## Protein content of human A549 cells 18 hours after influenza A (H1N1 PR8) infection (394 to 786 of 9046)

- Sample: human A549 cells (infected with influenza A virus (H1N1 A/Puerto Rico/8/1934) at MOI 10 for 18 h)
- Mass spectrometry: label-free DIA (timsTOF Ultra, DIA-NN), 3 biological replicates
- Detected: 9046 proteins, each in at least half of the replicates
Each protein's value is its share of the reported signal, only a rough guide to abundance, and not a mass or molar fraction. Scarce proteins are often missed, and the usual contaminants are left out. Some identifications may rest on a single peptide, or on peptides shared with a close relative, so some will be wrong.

- YWHAH [Q04917] | 550 ppm
- EEF1D [P29692] | 550 ppm
- SNRPGP15/SNRPG [A8MWD9] | 550 ppm
- PSMC3 [P17980] | 550 ppm
- PSMA6 [P60900] | 550 ppm
- PGRMC2 [O15173] | 550 ppm
- RPL18A [Q02543] | 540 ppm
- HNRNPH3 [P31942] | 540 ppm
- GOT2 [P00505] | 540 ppm
- TFG [Q92734] | 540 ppm
- HNRNPR [O43390] | 540 ppm
- ETFB [P38117] | 540 ppm
- FKBP2 [P26885] | 540 ppm
- RARS1 [P54136] | 540 ppm
- IFIT3 [O14879] | 530 ppm
- COTL1 [Q14019] | 530 ppm
- DLD [P09622] | 530 ppm
- EIF2S2 [P20042] | 530 ppm
- NARS1 [O43776] | 520 ppm
- NAMPT [P43490] | 520 ppm
- SNRPC [P09234] | 520 ppm
- TXNDC5 [Q8NBS9] | 520 ppm
- PYGB [P11216] | 510 ppm
- ISG15 [P05161] | 510 ppm
- CNPY2 [Q9Y2B0] | 510 ppm
- APMAP [Q9HDC9] | 510 ppm
- AIFM1 [O95831] | 510 ppm
- RPS23 [P62266] | 510 ppm
- LRRC59 [Q96AG4] | 510 ppm
- SND1 [Q7KZF4] | 500 ppm
- ECH1 [Q13011] | 500 ppm
- PSMD14 [O00487] | 500 ppm
- SPTBN1 [Q01082] | 500 ppm
- PAICS [P22234] | 500 ppm
- DDOST [P39656] | 500 ppm
- HMGA1 [P17096] | 500 ppm
- SERPINB1 [P30740] | 500 ppm
- MTHFD1 [P11586] | 500 ppm
- HNRNPAB [Q99729] | 490 ppm
- B2M [P61769] | 490 ppm
- RAB10 [P61026] | 490 ppm
- PRMT1 [Q99873] | 490 ppm
- S100A10 [P60903] | 490 ppm
- UCHL1 [P09936] | 490 ppm
- AKR1D1 [P51857] | 490 ppm
- CBR1 [P16152] | 490 ppm
- FBL [P22087] | 480 ppm
- RAB14 [P61106] | 480 ppm
- BZW1 [Q7L1Q6] | 480 ppm
- SHMT2 [P34897] | 480 ppm
- CAPRIN1 [Q14444] | 480 ppm
- CHCHD3 [Q9NX63] | 480 ppm
- EIF3J [O75822] | 480 ppm
- AARS1 [P49588] | 480 ppm
- CKAP4 [Q07065] | 480 ppm
- PIR [O00625] | 480 ppm
- PSMB6 [P28072] | 480 ppm
- PGRMC1 [O00264] | 480 ppm
- RNF20 [Q5VTR2] | 480 ppm
- RPL24 [P83731] | 470 ppm
- TRIM28 [Q13263] | 470 ppm
- PSMA5 [P28066] | 470 ppm
- PDCD6IP [Q8WUM4] | 470 ppm
- NPEPPS [P55786] | 470 ppm
- XPO1 [O14980] | 470 ppm
- MIF [P14174] | 470 ppm
- ILF2 [Q12905] | 470 ppm
- ALDH9A1 [P49189] | 470 ppm
- CACYBP [Q9HB71] | 470 ppm
- NNMT [P40261] | 460 ppm
- KHSRP [Q92945] | 460 ppm
- UBE2V2 [Q15819] | 460 ppm
- DEK [P35659] | 460 ppm
- PDCD5 [O14737] | 460 ppm
- COPB2 [P35606] | 460 ppm
- HP1BP3 [Q5SSJ5] | 460 ppm
- PABPC1 [P11940] | 460 ppm
- PSAP [P07602] | 460 ppm
- ALDH3A2 [P51648] | 460 ppm
- SRSF2 [Q01130] | 460 ppm
- CALU [O43852] | 460 ppm
- CSE1L [P55060] | 460 ppm
- APRT [P07741] | 460 ppm
- EIF1 [P41567] | 460 ppm
- NAP1L4 [Q99733] | 450 ppm
- NUTF2 [P61970] | 450 ppm
- RSL1D1 [O76021] | 450 ppm
- MTPN [P58546] | 450 ppm
- PAFAH1B1 [P43034] | 450 ppm
- RPN2 [P04844] | 450 ppm
- DDX21 [Q9NR30] | 450 ppm
- USP5 [P45974] | 450 ppm
- RUVBL2 [Q9Y230] | 450 ppm
- RPL36A [P83881] | 450 ppm
- RDX [P35241] | 450 ppm
- PSMA3 [P25788] | 450 ppm
- STMN2 [Q93045] | 440 ppm
- GMPS [P49915] | 440 ppm
- MVP [Q14764] | 440 ppm
- PSMC2 [P35998] | 440 ppm
- BAX [Q07812] | 440 ppm
- KPNB1 [Q14974] | 440 ppm
- NDUFA4 [O00483] | 440 ppm
- RPL7A [P62424] | 440 ppm
- ELAVL1 [Q15717] | 440 ppm
- HADHA [P40939] | 440 ppm
- SERPINB6 [P35237] | 440 ppm
- TARS1 [P26639] | 440 ppm
- CPNE3 [O75131] | 440 ppm
- TPM4 [P67936] | 440 ppm
- SH3BGRL [O75368] | 440 ppm
- UBE2L3 [P68036] | 440 ppm
- PPA1 [Q15181] | 440 ppm
- PSMB1 [P20618] | 440 ppm
- TWF1 [Q12792] | 430 ppm
- CROCC [Q5TZA2] | 430 ppm
- HSPH1 [Q92598] | 430 ppm
- IFIT1 [P09914] | 430 ppm
- UBE2I [P63279] | 430 ppm
- LMNB2 [Q03252] | 430 ppm
- LGALS3 [P17931] | 430 ppm
- RAB5C [P51148] | 430 ppm
- CARHSP1 [Q9Y2V2] | 430 ppm
- GRHPR [Q9UBQ7] | 430 ppm
- UQCRFS1 [P47985] | 430 ppm
- POLD1 [P28340] | 430 ppm
- HMOX1 [P09601] | 430 ppm
- CAPN2 [P17655] | 430 ppm
- MYO1C [O00159] | 430 ppm
- NSFL1C [Q9UNZ2] | 430 ppm
- RPLP1 [P05386] | 420 ppm
- HMGB2 [P26583] | 420 ppm
- SEPTIN9 [Q9UHD8] | 420 ppm
- MLEC [Q14165] | 420 ppm
- EIF3I [Q13347] | 420 ppm
- LMAN2 [Q12907] | 420 ppm
- EIF3B [P55884] | 420 ppm
- PSME3 [P61289] | 420 ppm
- PSMB5 [P28074] | 420 ppm
- ATP5MG [O75964] | 420 ppm
- GIPC1 [O14908] | 420 ppm
- BUB3 [O43684] | 420 ppm
- SERBP1 [Q8NC51] | 410 ppm
- PSMA4 [P25789] | 410 ppm
- RNH1 [P13489] | 410 ppm
- DBI [P07108] | 410 ppm
- STT3B [Q8TCJ2] | 410 ppm
- PSMD3 [O43242] | 410 ppm
- ATP2A2 [P16615] | 410 ppm
- IMMT [Q16891] | 410 ppm
- ACAA2 [P42765] | 410 ppm
- COX7B [P24311] | 410 ppm
- ITGB1 [P05556] | 410 ppm
- ARPC2 [O15144] | 410 ppm
- TIMM13 [Q9Y5L4] | 410 ppm
- GLS [O94925] | 400 ppm
- RPS10 [P46783] | 400 ppm
- ACAT1 [P24752] | 400 ppm
- HARS1 [P12081] | 400 ppm
- EIF3F [O00303] | 400 ppm
- PSMC6 [P62333] | 400 ppm
- PPA2 [Q9H2U2] | 400 ppm
- PSMB7 [Q99436] | 400 ppm
- RAD23B [P54727] | 400 ppm
- CYB5A [P00167] | 400 ppm
- TXNL1 [O43396] | 400 ppm
- DYNLL1 [P63167] | 400 ppm
- GLOD4 [Q9HC38] | 400 ppm
- ACADVL [P49748] | 400 ppm
- RBM3 [P98179] | 390 ppm
- NDUFS3 [O75489] | 390 ppm
- GLO1 [Q04760] | 390 ppm
- RPS5 [P46782] | 390 ppm
- TECR [Q9NZ01] | 390 ppm
- PDLIM1 [O00151] | 390 ppm
- MBOAT7 [Q96N66] | 390 ppm
- RTRAF [Q9Y224] | 390 ppm
- SCARB2 [Q14108] | 390 ppm
- DNAJA1 [P31689] | 390 ppm
- PHPT1 [Q9NRX4] | 390 ppm
- LUC7L2 [Q9Y383] | 390 ppm
- U2AF2 [P26368] | 390 ppm
- CD63 [P08962] | 390 ppm
- RPL21 [P46778] | 390 ppm
- MAP1B [P46821] | 380 ppm
- TOMM40 [O96008] | 380 ppm
- UQCRC1 [P31930] | 380 ppm
- NUCKS1 [Q9H1E3] | 380 ppm
- PSMD13 [Q9UNM6] | 380 ppm
- EIF3E [P60228] | 380 ppm
- LRBA [P50851] | 380 ppm
- SNRPE [P62304] | 380 ppm
- ACSL3 [O95573] | 380 ppm
- ATP6V1A [P38606] | 380 ppm
- RNPEP [Q9H4A4] | 380 ppm
- RBM8A [Q9Y5S9] | 380 ppm
- UBL4A [P11441] | 380 ppm
- EIF3A [Q14152] | 370 ppm
- FUBP1 [Q96AE4] | 370 ppm
- PSMD11 [O00231] | 370 ppm
- ATP5F1C [P36542] | 370 ppm
- RBM14 [Q96PK6] | 370 ppm
- LMNB1 [P20700] | 370 ppm
- SEC61A1 [P61619] | 370 ppm
- HNRNPUL1 [Q9BUJ2] | 370 ppm
- PARP1 [P09874] | 370 ppm
- RTCB [Q9Y3I0] | 370 ppm
- ATP5PB [P24539] | 370 ppm
- COPA [P53621] | 360 ppm
- CORO1C [Q9ULV4] | 360 ppm
- HPRT1 [P00492] | 360 ppm
- MATR3 [P43243] | 360 ppm
- EIF3C [Q99613] | 360 ppm
- PMM2 [O15305] | 360 ppm
- SEPTIN2 [Q15019] | 360 ppm
- ALYREF [Q86V81] | 360 ppm
- CDC37 [Q16543] | 360 ppm
- CDC42 [P60953] | 360 ppm
- CRIP1 [P50238] | 360 ppm
- PSMD8 [P48556] | 360 ppm
- PCBP1 [Q15365] | 360 ppm
- SRSF9 [Q13242] | 360 ppm
- STRAP [Q9Y3F4] | 350 ppm
- HSD17B4 [P51659] | 350 ppm
- PPP1CB [P62140] | 350 ppm
- ADH5 [P11766] | 350 ppm
- PUF60 [Q9UHX1] | 350 ppm
- ANXA11 [P50995] | 350 ppm
- SUPT16H [Q9Y5B9] | 350 ppm
- PNP [P00491] | 350 ppm
- EIF4G1 [Q04637] | 350 ppm
- NSDHL [Q15738] | 350 ppm
- CHMP2A [O43633] | 350 ppm
- STAT1 [P42224] | 350 ppm
- PCBP2 [Q15366] | 350 ppm
- PPP2CA [P67775] | 350 ppm
- HLA-E [P13747] | 340 ppm
- RUVBL1 [Q9Y265] | 340 ppm
- SPTAN1 [Q13813] | 340 ppm
- GARS1 [P41250] | 340 ppm
- PSMD2 [Q13200] | 340 ppm
- RPS15 [P62841] | 340 ppm
- PSMD12 [O00232] | 340 ppm
- RAB2A [P61019] | 340 ppm
- UQCRC2 [P22695] | 340 ppm
- GALM [Q96C23] | 340 ppm
- CNDP2 [Q96KP4] | 340 ppm
- PLP2 [Q04941] | 340 ppm
- PEPD [P12955] | 340 ppm
- FH [P07954] | 340 ppm
- CYB5B [O43169] | 340 ppm
- SYNGR2 [O43760] | 340 ppm
- CAPG [P40121] | 340 ppm
- EHD1 [Q9H4M9] | 340 ppm
- CAPZA1 [P52907] | 340 ppm
- SAR1A [Q9NR31] | 330 ppm
- CNN3 [Q15417] | 330 ppm
- SLC7A5 [Q01650] | 330 ppm
- GNB2 [P62879] | 330 ppm
- SRP9 [P49458] | 330 ppm
- SNRPN [P63162] | 330 ppm
- PGLS [O95336] | 330 ppm
- PDLIM5 [Q96HC4] | 330 ppm
- CTSA [P10619] | 330 ppm
- EIF3L [Q9Y262] | 330 ppm
- AK2 [P54819] | 330 ppm
- PIN4 [Q9Y237] | 330 ppm
- ANXA7 [P20073] | 330 ppm
- WDR18 [Q9BV38] | 330 ppm
- HSPA2 [P54652] | 330 ppm
- YBX3 [P16989] | 330 ppm
- TMPO [P42166] | 330 ppm
- VAMP3 [Q15836] | 330 ppm
- PSAT1 [Q9Y617] | 330 ppm
- LGALS3BP [Q08380] | 330 ppm
- SRC [P12931] | 330 ppm
- DENR [O43583] | 330 ppm
- ELOB [Q15370] | 320 ppm
- ARPC3 [O15145] | 320 ppm
- ERO1A [Q96HE7] | 320 ppm
- PGM1 [P36871] | 320 ppm
- TLN1 [Q9Y490] | 320 ppm
- DTYMK [P23919] | 320 ppm
- VAPA [Q9P0L0] | 320 ppm
- CAPN1 [P07384] | 320 ppm
- ARF6 [P62330] | 320 ppm
- EIF4A3 [P38919] | 320 ppm
- PDCD6 [O75340] | 320 ppm
- LAMP1 [P11279] | 320 ppm
- GMFB [P60983] | 310 ppm
- ACTR3 [P61158] | 310 ppm
- VARS1 [P26640] | 310 ppm
- EIF5 [P55010] | 310 ppm
- FEN1 [P39748] | 310 ppm
- PDXK [O00764] | 310 ppm
- SLC16A3 [O15427] | 310 ppm
- DIABLO [Q9NR28] | 310 ppm
- SPR [P35270] | 310 ppm
- YARS1 [P54577] | 310 ppm
- PPP1CA [P62136] | 310 ppm
- PTPA [Q15257] | 310 ppm
- EML4 [Q9HC35] | 310 ppm
- ALCAM [Q13740] | 310 ppm
- TMED9 [Q9BVK6] | 310 ppm
- NAPA [P54920] | 310 ppm
- FAU [P62861] | 300 ppm
- TCEA1 [P23193] | 300 ppm
- SOD2 [P04179] | 300 ppm
- SF3B2 [Q13435] | 300 ppm
- HMGCS1 [Q01581] | 300 ppm
- DDT [P30046] | 300 ppm
- MEMO1 [Q9Y316] | 300 ppm
- HNRNPA0 [Q13151] | 300 ppm
- MTCH2 [Q9Y6C9] | 300 ppm
- RPL36 [Q9Y3U8] | 300 ppm
- UGGT1 [Q9NYU2] | 300 ppm
- ACO1 [P21399] | 300 ppm
- MCM6 [Q14566] | 300 ppm
- MYOF [Q9NZM1] | 300 ppm
- CTSL [P07711] | 300 ppm
- CTNNA1 [P35221] | 300 ppm
- BCOR [Q6W2J9] | 290 ppm
- S100A16 [Q96FQ6] | 290 ppm
- PDHB [P11177] | 290 ppm
- CAST [P20810] | 290 ppm
- LARS1 [Q9P2J5] | 290 ppm
- EEF1E1 [O43324] | 290 ppm
- LDHAL6B [Q9BYZ2] | 290 ppm
- API5 [Q9BZZ5] | 290 ppm
- EIF3H [O15372] | 290 ppm
- GCLC [P48506] | 290 ppm
- ECI1 [P42126] | 290 ppm
- DDB1 [Q16531] | 290 ppm
- SQOR [Q9Y6N5] | 290 ppm
- RPS17 [P08708] | 290 ppm
- COPB1 [P53618] | 290 ppm
- IARS1 [P41252] | 290 ppm
- NOP2 [P46087] | 290 ppm
- ERLIN1 [O75477] | 290 ppm
- EIF3D [O15371] | 290 ppm
- CSRP1 [P21291] | 290 ppm
- TBCA [O75347] | 290 ppm
- SSR4 [P51571] | 290 ppm
- SMAP [O00193] | 290 ppm
- SEPTIN7 [Q16181] | 290 ppm
- NANS [Q9NR45] | 290 ppm
- UBAP2L [Q14157] | 280 ppm
- DDX46 [Q7L014] | 280 ppm
- FXR1 [P51114] | 280 ppm
- IDH3A [P50213] | 280 ppm
- POR [P16435] | 280 ppm
- HMGB1 [P09429] | 280 ppm
- HLA-A [P04439] | 280 ppm
- HDAC2 [Q92769] | 280 ppm
- ETF1 [P62495] | 280 ppm
- GSPT1 [P15170] | 280 ppm
- PRPF19 [Q9UMS4] | 280 ppm
- PSMD1 [Q99460] | 280 ppm
- LACTB2 [Q53H82] | 280 ppm
- TMX1 [Q9H3N1] | 280 ppm
- RAB7A [P51149] | 280 ppm
- SFXN1 [Q9H9B4] | 280 ppm
- IPO5 [O00410] | 280 ppm
- ARL6IP5 [O75915] | 280 ppm
- GLRX [P35754] | 280 ppm
- ATP5ME [P56385] | 280 ppm
- SSRP1 [Q08945] | 280 ppm
- HEXB [P07686] | 280 ppm
- PTGES [O14684] | 280 ppm
- XRN2 [Q9H0D6] | 280 ppm
- UGP2 [Q16851] | 280 ppm
- DLST [P36957] | 280 ppm
- SRSF3 [P84103] | 280 ppm
- CAVIN1 [Q6NZI2] | 280 ppm
- TMED7 [Q9Y3B3] | 270 ppm
- ECHS1 [P30084] | 270 ppm
- LAP3 [P28838] | 270 ppm
- ANXA3 [P12429] | 270 ppm
- ACTR1A [P61163] | 270 ppm
- RPL38 [P63173] | 270 ppm
- VAPB [O95292] | 270 ppm
- SNX2 [O60749] | 270 ppm
- CRK [P46108] | 270 ppm
- ABCF1 [Q8NE71] | 270 ppm
- ZC3HAV1 [Q7Z2W4] | 270 ppm
- PSMC1 [P62191] | 270 ppm
- PCYOX1 [Q9UHG3] | 270 ppm
- MAGED2 [Q9UNF1] | 270 ppm
- ARPC4 [P59998] | 270 ppm
- CDK1 [P06493] | 270 ppm
- EFHD2 [Q96C19] | 270 ppm
- TIMM50 [Q3ZCQ8] | 270 ppm
- SF3B3 [Q15393] | 270 ppm